protein-synthesizing GTPase (VIT_10s0042g01220), Vitis vinifera [A5AKA8]

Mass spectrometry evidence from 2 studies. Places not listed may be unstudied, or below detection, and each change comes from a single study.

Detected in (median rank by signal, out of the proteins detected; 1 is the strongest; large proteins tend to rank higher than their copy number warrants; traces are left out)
• leaf (Vitis vinifera with Grapevine red blotch virus) — #1300 of 3000 (1 study)
• leaf — #1300 of 2900 (1 study)
• berry mesocarp — #940 of 1400 (1 study)
• young leaf — #1600 of 2400 (1 study)
• young leaf (Vitis vinifera with Grapevine red blotch virus) — #1600 of 2400 (1 study)
• leaf petiole (Vitis vinifera with Grapevine red blotch virus) — #2600 of 4000 (1 study)

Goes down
• post-veraison vs pre-veraison [berry mesocarp of Niagara Rosada grapevine]: 3× (n=3)
• post-veraison vs veraison [berry mesocarp of Niagara Rosada grapevine]: 2.2× (n=3)